# Tmem9 Proton-transporting V-type ATPase complex assembly regulator TMEM9, Mus musculus

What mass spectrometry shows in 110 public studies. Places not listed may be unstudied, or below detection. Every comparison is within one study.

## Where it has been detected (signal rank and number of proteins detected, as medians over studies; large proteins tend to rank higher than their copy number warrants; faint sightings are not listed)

mast cells  rank 530 of 6600 (1 study)
pancreatic cancer cells  rank 1800 of 7100 (1 study)
spinal cord stem cell cultures  rank 1900 of 7700 (1 study)
hepatoma cells  rank 2500 of 8600 (1 study)
mIMCD3 cells  rank 2000 of 5400 (1 study)
cortical neurons  rank 2200 of 6500 (2 studies, 1700 to 2700)
Th17 cells  rank 2300 of 6000 (1 study)
NIH-3T3 cells  rank 2700 of 6200 (2 studies, 2100 to 3200)
late 2-cell embryo  rank 2500 of 5200 (2 studies, 1800 to 3200)
late 1-cell embryo  rank 2500 of 5200 (2 studies, 1800 to 3300)
MEF cells  rank 2600 of 5100 (1 study)
MII oocytes  rank 2600 of 5200 (2 studies, 2100 to 3100)
primary myoblasts  rank 2300 of 4100 (1 study)
Hepa 1-6 cells  rank 2900 of 6100 (2 studies, 1400 to 4300)
glomerulus  rank 3200 of 7400 (2 studies, 3000 to 3300)
blastocyst  rank 2700 of 5200 (2 studies, 2300 to 3100)
BV-2 cells  rank 3200 of 7100 (2 studies)
GT1-7 cells  rank 2300 of 3700 (1 study)
Y1 cells  rank 2300 of 3400 (1 study)
kidney tubules  rank 3000 of 6100 (2 studies, 2700 to 3400)
pancreas  rank 3400 of 7400 (2 studies, 2700 to 4100)
embryonic fibroblasts  rank 3400 of 6900 (7 studies, 1700 to 4600)
cerebellum  rank 3300 of 6900 (3 studies, 2400 to 4100)
hepatocytes  rank 3000 of 5300 (2 studies, 2400 to 3600)
kidney  rank 3400 of 6700 (11 studies, middle half 3200 to 3800)
cardiac outflow tract  rank 3300 of 6200 (1 study)
embryonic stem cells  rank 3400 of 6600 (8 studies, middle half 2600 to 4700)
spinal cord neural stem cells  rank 3100 of 5400 (1 study)
LM3 cells  rank 3200 of 5800 (1 study)
pancreatic islets  rank 3600 of 7200 (2 studies, 3500 to 3800)
head  rank 3300 of 5800 (1 study)
embryo  rank 3200 of 5400 (2 studies, 2600 to 3900)
small cell lung cancer cells  rank 3400 of 5700 (1 study)
Ba/F3 cells  rank 3600 of 5700 (1 study)
hypothalamus  rank 3900 of 6700 (2 studies, 3300 to 4500)
liver  rank 3800 of 6500 (11 studies, middle half 3200 to 5000)
ovary  rank 4300 of 7900 (1 study)
T cells  rank 4200 of 7400 (1 study)
primary neurons  rank 4700 of 9200 (1 study)
pancreatic cancer organoids  rank 3600 of 5100 (1 study)
retina  rank 3900 of 5900 (2 studies, 3700 to 4000)
brain  rank 4400 of 7500 (7 studies, 3200 to 5800)
posterior presomitic mesoderm  rank 4600 of 7400 (1 study)
somites  rank 4600 of 7500 (1 study)
ML-1 cells  rank 4500 of 7000 (1 study)
anterior presomitic mesoderm  rank 4700 of 7500 (1 study)
striatum  rank 4300 of 6200 (2 studies, 3300 to 5300)
cerebral cortex  rank 4500 of 6600 (1 study)
testis  rank 5400 of 9600 (2 studies, 5300 to 5500)
fibroblasts  rank 5000 of 7900 (1 study)
muscle stem cells  rank 4700 of 6900 (1 study)
spleen  rank 5200 of 8300 (2 studies, 4300 to 6200)
brain endothelial cells  rank 5000 of 7200 (1 study)
thalamus  rank 5800 of 8800 (1 study)
glomeruli  rank 6500 of 9700 (1 study)

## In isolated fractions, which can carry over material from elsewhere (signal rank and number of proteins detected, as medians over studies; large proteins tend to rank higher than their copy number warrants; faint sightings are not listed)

M1 myeloid leukemia cells, cell surface  rank 210 of 990 (1 study)
B16-F1R2 cells, extracellular vesicles  rank 430 of 1500 (1 study)
GT1-7 cells, mitochondria  rank 710 of 3400 (1 study)

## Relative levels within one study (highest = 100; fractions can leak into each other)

BV-2 cells 100, microglia 5, cultured microglia 4
kidney 100, brain 61, liver 40

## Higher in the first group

splenic CD23+ B cells from mice, purified and stimulated in vitro; TLR9 ligand added vs none, in wild-type B cells stimulated with anti-IgM and anti-CD40: 1.5x (n=4)
splenic CD23+ B cells from mice, purified and stimulated in vitro; TLR9 ligand added vs none, in Rock1 knockout B cells stimulated with anti-IgM and anti-CD40: 1.9x (n=4)
membrane fraction of bone marrow cells from INR leukemic mice co-cultured with bone marrow endothelial cells; Compound 27 Elovl1 inhibitor (7 days) vs vehicle: 1.6x (n=3)
in vitro activated cytotoxic T lymphocytes from mouse, maintained in IL-2; Usp30 knockout vs wild type, both restimulated with anti-CD3 for 4.5 h: 2.8x (n=4)
cultured mouse keratinocytes co-cultured with dermal fibroblasts; Foxn1 overexpression vs GFP control, both in normoxia: 1.5x
quiescent primary lung fibroblasts from mice, grown to confluence in culture; 450 mOsm/l medium vs 350 mOsm/l control, both at 37 °C: 1.5x (n=2)
mouse embryonic fibroblast (MEF) cells; osmotic stress (sucrose 450 mosm/L, 24 h) vs control medium, both mock transfected: 1.8x (n=5)
mouse embryonic fibroblast (MEF) cells; osmotic stress (sucrose 450 mosm/L, 24 h) vs control medium, both Bpgm knockdown: 1.5x (n=5)
pancreatic islets of female mice; beta-cell Vps41 knockout vs floxed control: 2x (n=3)

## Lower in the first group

tibial bone marrow of adult male C57BL/6JCrl mice; adenine-induced chronic kidney disease vs control diet, both vehicle-treated: 1.6x (n=5)
brain of C57BL/6J mice; 4 weeks vs 1 week of age: 1.7x (n=9)
cytoplasmic fraction of livers from 3-month-old C57BL/6 mice; hepatocyte-specific Atg7 knockout vs control: 2.1x
cultured primary mouse mast cells; IgE and IL-33 vs untreated: 1.8x (n=4)
mouse MH22a hepatoma cells; tirapazamine-resistant subline (kept in 5 µM tirapazamine) vs parental line: 1.3x (n=3)
oocytes isolated from mouse ovaries; postnatal day 15 vs day 10: 1.8x (n=6)
primary hepatocytes isolated from liver of adult male C57BL/6NTac mice and 2D-cultured vs liver of adult male C57BL/6NTac mice; 24 h 2D culture of primary hepatocytes vs whole liver: quantified only in Liver (n=8)
spleen of C57BL/6J mice; 4 weeks vs 1 week of age: 2.7x (n=10)
spleen of C57BL/6J mice; 8 weeks vs 4 weeks of age: 1.6x (n=10)

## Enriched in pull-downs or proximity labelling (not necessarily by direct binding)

antibody pull-downs from solubilized mouse brain membranes; anti-TMEM9 pull-down from wild-type vs Tmem9 knockout mice: quantified only in TMEM9 WT (n=4)
lysosome immunoprecipitates from liver of adult mice; LysoTag (L+) lysosome IP vs control (L-) IP: 39x (n=3)
anti-HA lysosome immunoprecipitates from mouse Neuro-2a neuroblastoma cells; TMEM192-3xHA anti-HA LysoIP vs untagged background, cells expressing human APOE3: 12x (n=3)
anti-HA lysosome immunoprecipitates from mouse Neuro-2a neuroblastoma cells; TMEM192-3xHA anti-HA LysoIP vs untagged background, cells expressing human APOE4: 6.4x (n=3)

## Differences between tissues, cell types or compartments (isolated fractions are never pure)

Mus musculus; kidney vs brain: 1.6x higher (n=2)
Mus musculus nuclear extract; kidney vs liver, ZT7: 3.5x higher (n=3)